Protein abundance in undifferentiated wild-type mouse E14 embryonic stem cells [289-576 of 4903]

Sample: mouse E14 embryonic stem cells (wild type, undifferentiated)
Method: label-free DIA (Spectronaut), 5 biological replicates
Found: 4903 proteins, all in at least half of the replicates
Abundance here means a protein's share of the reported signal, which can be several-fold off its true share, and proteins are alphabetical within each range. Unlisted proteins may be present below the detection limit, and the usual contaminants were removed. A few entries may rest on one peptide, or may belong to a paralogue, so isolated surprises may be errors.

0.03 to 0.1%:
{"gene": "Aars1", "name": "Alanine--tRNA ligase, cytoplasmic"}
{"gene": "Acat1", "name": "Acetyl-CoA acetyltransferase, mitochondrial"}
{"gene": "Actg1", "name": "Actin, cytoplasmic 2"}
{"gene": "Actn4", "name": "Alpha-actinin-4"}
{"gene": "Adh5", "name": "Alcohol dehydrogenase class-3"}
{"gene": "Afg2a", "name": "ATPase family gene 2 protein homolog A"}
{"gene": "Ahsa1", "name": "Activator of 90 kDa heat shock protein ATPase homolog 1"}
{"gene": "Aimp1", "name": "Aminoacyl tRNA synthase complex-interacting multifunctional protein 1"}
{"gene": "Ak2", "name": "Adenylate kinase 2, mitochondrial"}
{"gene": "Apex1", "name": "DNA repair nuclease/redox regulator APEX1"}
{"gene": "Arhgdia", "name": "Rho GDP-dissociation inhibitor 1"}
{"gene": "Arpc4", "name": "Actin-related protein 2/3 complex subunit 4"}
{"gene": "Asns", "name": "Asparagine synthetase [glutamine-hydrolyzing]"}
{"gene": "Atp1a1", "name": "Sodium/potassium-transporting ATPase subunit alpha-1"}
{"gene": "Atp2a2", "name": "Sarcoplasmic/endoplasmic reticulum calcium ATPase 2"}
{"gene": "Atp5f1c", "name": "ATP synthase F(1) complex subunit gamma, mitochondrial"}
{"gene": "Atp5if1", "name": "ATPase inhibitor, mitochondrial"}
{"gene": "Atp5me", "name": "ATP synthase F(0) complex subunit e, mitochondrial"}
{"gene": "Atp5mf", "name": "ATP synthase F(0) complex subunit f, mitochondrial"}
{"gene": "Atp5pd", "name": "ATP synthase peripheral stalk subunit d, mitochondrial"}
{"gene": "Atp5po", "name": "ATP synthase peripheral stalk subunit OSCP, mitochondrial"}
{"gene": "Banf1", "name": "Barrier-to-autointegration factor"}
{"gene": "Bcat1", "name": "Branched-chain-amino-acid aminotransferase, cytosolic"}
{"gene": "Btf3", "name": "Transcription factor BTF3"}
{"gene": "Bub3", "name": "Mitotic checkpoint protein BUB3"}
{"gene": "Bzw1", "name": "eIF5-mimic protein 2"}
{"gene": "C1qbp", "name": "Complement component 1 Q subcomponent-binding protein, mitochondrial"}
{"gene": "Cacybp", "name": "Calcyclin-binding protein"}
{"gene": "Cad", "name": "Multifunctional protein CAD"}
{"gene": "Cand1", "name": "Cullin-associated NEDD8-dissociated protein 1"}
{"gene": "Capza1", "name": "F-actin-capping protein subunit alpha-1"}
{"gene": "Casp3", "name": "Caspase-3"}
{"gene": "Cbx3", "name": "Chromobox protein homolog 3"}
{"gene": "Cdk1", "name": "Cyclin-dependent kinase 1"}
{"gene": "Cdk2", "name": "Cyclin-dependent kinase 2"}
{"gene": "Cox5b", "name": "Cytochrome c oxidase subunit 5B, mitochondrial"}
{"gene": "Cs", "name": "Citrate synthase, mitochondrial"}
{"gene": "Cse1l", "name": "Exportin-2"}
{"gene": "Csnk2a1", "name": "Casein kinase II subunit alpha"}
{"gene": "Cstdc1", "name": "Cystatin domain-containing protein 1"}
{"gene": "Ctbp2", "name": "C-terminal-binding protein 2"}
{"gene": "Cyb5b", "name": "Cytochrome b5 type B"}
{"gene": "Cycs", "name": "Cytochrome c, somatic"}
{"gene": "Dars1", "name": "Aspartate--tRNA ligase, cytoplasmic"}
{"gene": "Ddost", "name": "Dolichyl-diphosphooligosaccharide--protein glycosyltransferase 48 kDa subunit"}
{"gene": "Ddt", "name": "D-dopachrome decarboxylase"}
{"gene": "Ddx17", "name": "Probable ATP-dependent RNA helicase DDX17"}
{"gene": "Ddx39a", "name": "ATP-dependent RNA helicase DDX39A"}
{"gene": "Dhx9", "name": "ATP-dependent RNA helicase A"}
{"gene": "Dpy30", "name": "Protein dpy-30 homolog"}
{"gene": "Dstn", "name": "Destrin"}
{"gene": "Eif2a", "name": "Eukaryotic translation initiation factor 2A"}
{"gene": "Eif2b1", "name": "Translation initiation factor eIF2B subunit alpha"}
{"gene": "Eif3a", "name": "Eukaryotic translation initiation factor 3 subunit A"}
{"gene": "Eif3b", "name": "Eukaryotic translation initiation factor 3 subunit B"}
{"gene": "Eif3c", "name": "Eukaryotic translation initiation factor 3 subunit C"}
{"gene": "Eif3e", "name": "Eukaryotic translation initiation factor 3 subunit E"}
{"gene": "Eif3f", "name": "Eukaryotic translation initiation factor 3 subunit F"}
{"gene": "Eif3g", "name": "Eukaryotic translation initiation factor 3 subunit G"}
{"gene": "Eif3h", "name": "Eukaryotic translation initiation factor 3 subunit H"}
{"gene": "Eif3l", "name": "Eukaryotic translation initiation factor 3 subunit L"}
{"gene": "Eif4a3", "name": "Eukaryotic initiation factor 4A-III"}
{"gene": "Eif4b", "name": "Eukaryotic translation initiation factor 4B"}
{"gene": "Eif6", "name": "Eukaryotic translation initiation factor 6"}
{"gene": "Eprs1", "name": "Bifunctional glutamate/proline--tRNA ligase"}
{"gene": "Etf1", "name": "Eukaryotic peptide chain release factor subunit 1"}
{"gene": "Exosc5", "name": "Exosome complex component RRP46"}
{"gene": "Fasn", "name": "Fatty acid synthase"}
{"gene": "Fbxo30", "name": "F-box only protein 30"}
{"gene": "Fkbp1a", "name": "Peptidyl-prolyl cis-trans isomerase FKBP1A"}
{"gene": "Fkbp3", "name": "Peptidyl-prolyl cis-trans isomerase FKBP3"}
{"gene": "Fkbp4", "name": "Peptidyl-prolyl cis-trans isomerase FKBP4"}
{"gene": "Flna", "name": "Filamin-A"}
{"gene": "Fscn1", "name": "Fascin"}
{"gene": "Fubp1", "name": "Far upstream element-binding protein 1"}
{"gene": "Gars1", "name": "Glycine--tRNA ligase"}
{"gene": "Gart", "name": "Trifunctional purine biosynthetic protein adenosine-3"}
{"gene": "Gcc2", "name": "GRIP and coiled-coil domain-containing protein 2"}
{"gene": "Get3", "name": "ATPase GET3"}
{"gene": "Gigyf2", "name": "GRB10-interacting GYF protein 2"}
{"gene": "Glo1", "name": "Lactoylglutathione lyase"}
{"gene": "Glrx3", "name": "Glutaredoxin-3"}
{"gene": "Gmps", "name": "GMP synthase [glutamine-hydrolyzing]"}
{"gene": "Gna11", "name": "Guanine nucleotide-binding protein subunit alpha-11"}
{"gene": "Got2", "name": "Aspartate aminotransferase, mitochondrial"}
{"gene": "Gtf2a1", "name": "Transcription initiation factor IIA subunit 1"}
{"gene": "H2ac21", "name": "Histone H2A type 2-B"}
{"gene": "H3c2", "name": "Histone H3.2"}
{"gene": "Hdac1", "name": "Histone deacetylase 1"}
{"gene": "Hmga1", "name": "High mobility group protein HMG-I/HMG-Y"}
{"gene": "Hmgb1", "name": "High mobility group protein B1"}
{"gene": "Hmgn1", "name": "Non-histone chromosomal protein HMG-14"}
{"gene": "Hnrnpa0", "name": "Heterogeneous nuclear ribonucleoprotein A0"}
{"gene": "Hnrnpl", "name": "Heterogeneous nuclear ribonucleoprotein L"}
{"gene": "Hook3", "name": "Protein Hook homolog 3"}
{"gene": "Hprt1", "name": "Hypoxanthine-guanine phosphoribosyltransferase"}
{"gene": "Hsph1", "name": "Heat shock protein 105 kDa"}
{"gene": "Iars1", "name": "Isoleucine--tRNA ligase, cytoplasmic"}
{"gene": "Kars1", "name": "Lysine--tRNA ligase"}
{"gene": "Khsrp", "name": "Far upstream element-binding protein 2"}
{"gene": "Kpna2", "name": "Importin subunit alpha-1"}
{"gene": "L1td1", "name": "LINE-1 type transposase domain-containing protein 1"}
{"gene": "Lasp1", "name": "LIM and SH3 domain protein 1"}
{"gene": "Lbr", "name": "Delta(14)-sterol reductase LBR"}
{"gene": "Lmnb2", "name": "Lamin-B2"}
{"gene": "Mat2a", "name": "S-adenosylmethionine synthase isoform type-2"}
{"gene": "Matr3", "name": "Matrin-3"}
{"gene": "Mccc1", "name": "Methylcrotonoyl-CoA carboxylase subunit alpha, mitochondrial"}
{"gene": "Mcm2", "name": "DNA replication licensing factor MCM2"}
{"gene": "Mcm4", "name": "DNA replication licensing factor MCM4"}
{"gene": "Mcm5", "name": "DNA replication licensing factor MCM5"}
{"gene": "Mcm6", "name": "DNA replication licensing factor MCM6"}
{"gene": "Mcm7", "name": "DNA replication licensing factor MCM7"}
{"gene": "Msh2", "name": "DNA mismatch repair protein Msh2"}
{"gene": "Msh6", "name": "DNA mismatch repair protein Msh6"}
{"gene": "Myl6", "name": "Myosin light polypeptide 6"}
{"gene": "Nabp2", "name": "SOSS complex subunit B1"}
{"gene": "Ndufa4", "name": "Cytochrome c oxidase subunit NDUFA4"}
{"gene": "Nedd4", "name": "E3 ubiquitin-protein ligase NEDD4"}
{"gene": "Nedd4l", "name": "E3 ubiquitin-protein ligase NEDD4-like"}
{"gene": "Nme1", "name": "Nucleoside diphosphate kinase A"}
{"gene": "Nop56", "name": "Nucleolar protein 56"}
{"gene": "Nsun2", "name": "RNA cytosine C(5)-methyltransferase NSUN2"}
{"gene": "Nudc", "name": "Nuclear migration protein nudC"}
{"gene": "Nup93", "name": "Nuclear pore complex protein Nup93"}
{"gene": "Nutf2", "name": "Nuclear transport factor 2"}
{"gene": "P4ha2", "name": "Prolyl 4-hydroxylase subunit alpha-2"}
{"gene": "P4hb", "name": "Protein disulfide-isomerase"}
{"gene": "Paat", "name": "ATPase PAAT"}
{"gene": "Pabpn1", "name": "Polyadenylate-binding protein 2"}
{"gene": "Park7", "name": "Parkinson disease protein 7 homolog"}
{"gene": "Pdha1", "name": "Pyruvate dehydrogenase E1 component subunit alpha, somatic form, mitochondrial"}
{"gene": "Pdia6", "name": "Protein disulfide-isomerase A6"}
{"gene": "Pgd", "name": "6-phosphogluconate dehydrogenase, decarboxylating"}
{"gene": "Phgdh", "name": "D-3-phosphoglycerate dehydrogenase"}
{"gene": "Pkp4", "name": "Plakophilin-4"}
{"gene": "Pnp", "name": "Purine nucleoside phosphorylase"}
{"gene": "Ppa1", "name": "Inorganic pyrophosphatase"}
{"gene": "Ppib", "name": "Peptidyl-prolyl cis-trans isomerase B"}
{"gene": "Ppp1cb", "name": "Serine/threonine-protein phosphatase PP1-beta catalytic subunit"}
{"gene": "Ppp2ca", "name": "Serine/threonine-protein phosphatase 2A catalytic subunit alpha isoform"}
{"gene": "Ppp2r1a", "name": "Serine/threonine-protein phosphatase 2A 65 kDa regulatory subunit A alpha isoform"}
{"gene": "Prdx6", "name": "Peroxiredoxin-6"}
{"gene": "Prpf19", "name": "Pre-mRNA-processing factor 19"}
{"gene": "Psma1", "name": "Proteasome subunit alpha type-1"}
{"gene": "Psma4", "name": "Proteasome subunit alpha type-4"}
{"gene": "Psma5", "name": "Proteasome subunit alpha type-5"}
{"gene": "Psma7", "name": "Proteasome subunit alpha type-7"}
{"gene": "Psmb2", "name": "Proteasome subunit beta type-2"}
{"gene": "Psmb6", "name": "Proteasome subunit beta type-6"}
{"gene": "Psmc2", "name": "26S proteasome regulatory subunit 7"}
{"gene": "Psmc3", "name": "26S proteasome regulatory subunit 6A"}
{"gene": "Psmc5", "name": "26S proteasome regulatory subunit 8"}
{"gene": "Psmc6", "name": "26S proteasome regulatory subunit 10B"}
{"gene": "Psmd11", "name": "26S proteasome non-ATPase regulatory subunit 11"}
{"gene": "Psmd13", "name": "26S proteasome non-ATPase regulatory subunit 13"}
{"gene": "Psmd14", "name": "26S proteasome non-ATPase regulatory subunit 14"}
{"gene": "Ptges3", "name": "Prostaglandin E synthase 3"}
{"gene": "Ptprz1", "name": "Receptor-type tyrosine-protein phosphatase zeta"}
{"gene": "Rab1a", "name": "Ras-related protein Rab-1A"}
{"gene": "Rab7a", "name": "Ras-related protein Rab-7a"}
{"gene": "Rad23b", "name": "UV excision repair protein RAD23 homolog B"}
{"gene": "Raly", "name": "RNA-binding protein Raly"}
{"gene": "Rbm14", "name": "RNA-binding protein 14"}
{"gene": "Rbm3", "name": "RNA-binding protein 3"}
{"gene": "Rbm39", "name": "RNA-binding protein 39"}
{"gene": "Rnps1", "name": "RNA-binding protein with serine-rich domain 1"}
{"gene": "Rpa1", "name": "Replication protein A 70 kDa DNA-binding subunit"}
{"gene": "Rpl10", "name": "Large ribosomal subunit protein uL16"}
{"gene": "Rpl32", "name": "Large ribosomal subunit protein eL32"}
{"gene": "Rpl36", "name": "Large ribosomal subunit protein eL36"}
{"gene": "Rpl36a", "name": "Large ribosomal subunit protein eL42"}
{"gene": "Rpl39", "name": "Large ribosomal subunit protein eL39"}
{"gene": "Rps6ka2", "name": "Ribosomal protein S6 kinase alpha-2"}
{"gene": "Rsl1d1", "name": "Ribosomal L1 domain-containing protein 1"}
{"gene": "Ruvbl1", "name": "RuvB-like 1"}
{"gene": "Sarnp", "name": "SAP domain-containing ribonucleoprotein"}
{"gene": "Sec61b", "name": "Protein transport protein Sec61 subunit beta"}
{"gene": "Sf3b1", "name": "Splicing factor 3B subunit 1"}
{"gene": "Sf3b3", "name": "Splicing factor 3B subunit 3"}
{"gene": "Slc25a4", "name": "ADP/ATP translocase 1"}
{"gene": "Slc2a3", "name": "Solute carrier family 2, facilitated glucose transporter member 3"}
{"gene": "Smarca5", "name": "SWI/SNF-related matrix-associated actin-dependent regulator of chromatin subfamily A member 5"}
{"gene": "Snrnp70", "name": "U1 small nuclear ribonucleoprotein 70 kDa"}
{"gene": "Snrpa", "name": "U1 small nuclear ribonucleoprotein A"}
{"gene": "Snrpd2", "name": "Small nuclear ribonucleoprotein Sm D2"}
{"gene": "Snrpe", "name": "Small nuclear ribonucleoprotein E"}
{"gene": "Snrpg", "name": "Small nuclear ribonucleoprotein G"}
{"gene": "Srrm2", "name": "Serine/arginine repetitive matrix protein 2"}
{"gene": "Srsf1", "name": "Serine/arginine-rich splicing factor 1"}
{"gene": "Srsf6", "name": "Serine/arginine-rich splicing factor 6"}
{"gene": "Ssb", "name": "Lupus La protein homolog"}
{"gene": "Ssrp1", "name": "FACT complex subunit SSRP1"}
{"gene": "Stmn1", "name": "Stathmin"}
{"gene": "Stmn2", "name": "Stathmin-2"}
{"gene": "Sub1", "name": "Activated RNA polymerase II transcriptional coactivator p15"}
{"gene": "Sugt1", "name": "Protein SGT1 homolog"}
{"gene": "Supt16h", "name": "FACT complex subunit SPT16"}
{"gene": "Syncrip", "name": "Heterogeneous nuclear ribonucleoprotein Q"}
{"gene": "Tagln2", "name": "Transgelin-2"}
{"gene": "Taldo1", "name": "Transaldolase"}
{"gene": "Tfrc", "name": "Transferrin receptor protein 1"}
{"gene": "Tma7", "name": "Translation machinery-associated protein 7"}
{"gene": "Top1", "name": "DNA topoisomerase 1"}
{"gene": "Top2b", "name": "DNA topoisomerase 2-beta"}
{"gene": "Tspan14", "name": "Tetraspanin-14"}
{"gene": "Tti1", "name": "TELO2-interacting protein 1 homolog"}
{"gene": "Tubb2b", "name": "Tubulin beta-2B chain"}
{"gene": "Tubb6", "name": "Tubulin beta-6 chain"}
{"gene": "Tufm", "name": "Elongation factor Tu, mitochondrial"}
{"gene": "Txnrd1", "name": "Thioredoxin reductase 1, cytoplasmic"}
{"gene": "U2af1", "name": "Splicing factor U2AF 35 kDa subunit"}
{"gene": "U2af2", "name": "Splicing factor U2AF 65 kDa subunit"}
{"gene": "U2surp", "name": "U2 snRNP-associated SURP motif-containing protein"}
{"gene": "Uba1", "name": "Ubiquitin-like modifier-activating enzyme 1"}
{"gene": "Uba2", "name": "SUMO-activating enzyme subunit 2"}
{"gene": "Ube2i", "name": "SUMO-conjugating enzyme UBC9"}
{"gene": "Umps", "name": "Uridine 5'-monophosphate synthase"}
{"gene": "Usp5", "name": "Ubiquitin carboxyl-terminal hydrolase 5"}
{"gene": "Vars1", "name": "Valine--tRNA ligase"}
{"gene": "Vdac3", "name": "Non-selective voltage-gated ion channel VDAC3"}
{"gene": "Vwa8", "name": "von Willebrand factor A domain-containing protein 8"}
{"gene": "Ykt6", "name": "Synaptobrevin homolog YKT6"}

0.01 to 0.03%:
{"symbol": "Acp1", "protein_name": "Low molecular weight phosphotyrosine protein phosphatase"}
{"symbol": "Adss2", "protein_name": "Adenylosuccinate synthetase isozyme 2"}
{"symbol": "Akap12", "protein_name": "A-kinase anchor protein 12"}
{"symbol": "Akr1a1", "protein_name": "Aldo-keto reductase family 1 member A1"}
{"symbol": "Akr1e2", "protein_name": "1,5-anhydro-D-fructose reductase"}
{"symbol": "Alyref", "protein_name": "THO complex subunit 4"}
{"symbol": "Api5", "protein_name": "Apoptosis inhibitor 5"}
{"symbol": "Atp5f1d", "protein_name": "ATP synthase F(1) complex subunit delta, mitochondrial"}
{"symbol": "Bax", "protein_name": "Apoptosis regulator BAX"}
{"symbol": "Bclaf1", "protein_name": "Bcl-2-associated transcription factor 1"}
{"symbol": "Calcoco1", "protein_name": "Calcium-binding and coiled-coil domain-containing protein 1"}
{"symbol": "Cox6b1", "protein_name": "Cytochrome c oxidase subunit 6B1"}
{"symbol": "Cpb2", "protein_name": "Carboxypeptidase B2"}
{"symbol": "Ddb1", "protein_name": "DNA damage-binding protein 1"}
{"symbol": "Dhx15", "protein_name": "ATP-dependent RNA helicase DHX15"}
{"symbol": "Dnaja1", "protein_name": "DnaJ homolog subfamily A member 1"}
{"symbol": "Eif2s3y", "protein_name": "Eukaryotic translation initiation factor 2 subunit 3, Y-linked"}
{"symbol": "Eif3d", "protein_name": "Eukaryotic translation initiation factor 3 subunit D"}
{"symbol": "Eif4g1", "protein_name": "Eukaryotic translation initiation factor 4 gamma 1"}
{"symbol": "Fbxw7", "protein_name": "F-box/WD repeat-containing protein 7"}
{"symbol": "Fxr1", "protein_name": "RNA-binding protein FXR1"}
{"symbol": "Gnb3", "protein_name": "Guanine nucleotide-binding protein G(I)/G(S)/G(T) subunit beta-3"}
{"symbol": "Gspt1", "protein_name": "Eukaryotic peptide chain release factor GTP-binding subunit ERF3A"}
{"symbol": "Idh3a", "protein_name": "Isocitrate dehydrogenase [NAD] subunit alpha, mitochondrial"}
{"symbol": "Ilf2", "protein_name": "Interleukin enhancer-binding factor 2"}
{"symbol": "Mpp7", "protein_name": "MAGUK p55 subfamily member 7"}
{"symbol": "Mrps33", "protein_name": "Small ribosomal subunit protein mS33"}
{"symbol": "Mrto4", "protein_name": "mRNA turnover protein 4 homolog"}
{"symbol": "Myh6", "protein_name": "Myosin-6"}
{"symbol": "Myl12b", "protein_name": "Myosin regulatory light chain 12B"}
{"symbol": "Nars1", "protein_name": "Asparagine--tRNA ligase, cytoplasmic"}
{"symbol": "Nop58", "protein_name": "Nucleolar protein 58"}
{"symbol": "Parp1", "protein_name": "Poly [ADP-ribose] polymerase 1"}
{"symbol": "Pdhb", "protein_name": "Pyruvate dehydrogenase E1 component subunit beta, mitochondrial"}
{"symbol": "Pdia4", "protein_name": "Protein disulfide-isomerase A4"}
{"symbol": "Prpf8", "protein_name": "Pre-mRNA-processing-splicing factor 8"}
{"symbol": "Psat1", "protein_name": "Phosphoserine aminotransferase"}
{"symbol": "Psip1", "protein_name": "PC4 and SFRS1-interacting protein"}
{"symbol": "Psma3", "protein_name": "Proteasome subunit alpha type-3"}
{"symbol": "Psma6", "protein_name": "Proteasome subunit alpha type-6"}
{"symbol": "Psmb5", "protein_name": "Proteasome subunit beta type-5"}
{"symbol": "Psmd12", "protein_name": "26S proteasome non-ATPase regulatory subunit 12"}
{"symbol": "Psmd7", "protein_name": "26S proteasome non-ATPase regulatory subunit 7"}
{"symbol": "Rasal3", "protein_name": "RAS protein activator like-3"}
{"symbol": "Rbm8a", "protein_name": "RNA-binding protein 8A"}
{"symbol": "Rcc1", "protein_name": "Regulator of chromosome condensation"}
{"symbol": "Rhoa", "protein_name": "Transforming protein RhoA"}
{"symbol": "Sae1", "protein_name": "SUMO-activating enzyme subunit 1"}
{"symbol": "Septin7", "protein_name": "Septin-7"}
{"symbol": "Shmt1", "protein_name": "Serine hydroxymethyltransferase, cytosolic"}
{"symbol": "Slain1", "protein_name": "SLAIN motif-containing protein 1"}
{"symbol": "Slc3a2", "protein_name": "Amino acid transporter heavy chain SLC3A2"}
{"symbol": "Snrpb/Snrpn", "protein_name": "Small nuclear ribonucleoprotein-associated protein B"}
{"symbol": "Tars1", "protein_name": "Threonine--tRNA ligase 1, cytoplasmic"}
{"symbol": "Tecr", "protein_name": "Very-long-chain enoyl-CoA reductase"}
{"symbol": "Timm13", "protein_name": "Mitochondrial import inner membrane translocase subunit Tim13"}
{"symbol": "Tomm22", "protein_name": "Mitochondrial import receptor subunit TOM22 homolog"}
{"symbol": "Tpi1", "protein_name": "Triosephosphate isomerase"}
{"symbol": "Tra2b", "protein_name": "Transformer-2 protein homolog beta"}
{"symbol": "Txnl1", "protein_name": "Thioredoxin-like protein 1"}
{"symbol": "Ube2d2", "protein_name": "Ubiquitin-conjugating enzyme E2 D2"}
{"symbol": "Uhrf1", "protein_name": "E3 ubiquitin-protein ligase UHRF1"}
{"symbol": "Uqcrc1", "protein_name": "Cytochrome b-c1 complex subunit 1, mitochondrial"}
{"symbol": "Wdr77", "protein_name": "Methylosome protein WDR77"}
{"symbol": "Znf207", "protein_name": "BUB3-interacting and GLEBS motif-containing protein ZNF207"}